Sus scrofa Peptidylprolyl isomerase like 2 (PPIL2)

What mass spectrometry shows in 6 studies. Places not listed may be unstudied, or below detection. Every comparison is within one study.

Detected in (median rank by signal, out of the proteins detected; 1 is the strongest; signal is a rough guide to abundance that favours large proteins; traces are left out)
  granulosa cells | no. 1900 of 4300 (1 study)
  ileum | no. 1700 of 3300 (1 study)
  endometrium | no. 2300 of 5100 (1 study)
  jejunum | no. 2300 of 3500 (1 study)
  pancreatic ductal organoids | no. 4500 of 8300 (1 study)
  pancreas | no. 4000 of 6000 (1 study)
  lung | no. 4100 of 6100 (1 study)